## Gut-microbe-related and tryptophan-derived metabolites in urine of gallstone patients with the Liver Qi Stagnation pattern

Urine was collected once from adults with gallstones (cholelithiasis) whom traditional Chinese medicine practitioners had classified under the 'Liver Qi Stagnation' syndrome. This is a diagnostic category based on symptoms such as distending pain and emotional factors, not a biochemical diagnosis. A targeted panel quantified bacteria-related metabolites, including indoles, tryptophan–kynurenine pathway products, polyamines and phenolic conjugates.

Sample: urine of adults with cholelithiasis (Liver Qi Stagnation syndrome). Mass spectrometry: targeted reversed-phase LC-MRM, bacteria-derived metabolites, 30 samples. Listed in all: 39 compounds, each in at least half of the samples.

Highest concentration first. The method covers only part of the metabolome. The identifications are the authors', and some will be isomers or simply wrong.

Phenylacetylglutamine
Indoxyl sulfate
Ascorbic acid
Tryptophan
p-Cresol sulfate
Putrescine
Glutaric acid
Dopamine
Succinic acid
3-Hydroxypropionic acid
3-Hydroxyanthranilic acid
3-Hydroxykynurenine
Urocanic acid
Kynurenine
Kynurenic acid
Homovanillic acid sulfate
Indole-3-acetic acid
Acetylglycine
N8-Acetylspermidine
N-Acetylcadaverine
Pantothenol
Histamine
N-Formylkynurenine
Xanthurenic acid
Tyramine
5-Methoxyindoleacetic acid
Spermidine
Hydroxytryptophan
Serotonin
Imidazolepropionic acid
Iodide
Tryptamine
Biliverdin
Biotin
Indole-3-carboxaldehyde
Phenylethylamine
Indole-3-butyric acid
Sphinganine
Enterodiol

The bacterial-derived conjugates phenylacetylglutamine and indoxyl sulfate lead the list, followed by ascorbic acid, tryptophan and p-cresol sulfate. Spot-urine concentrations depend on hydration as well as metabolism.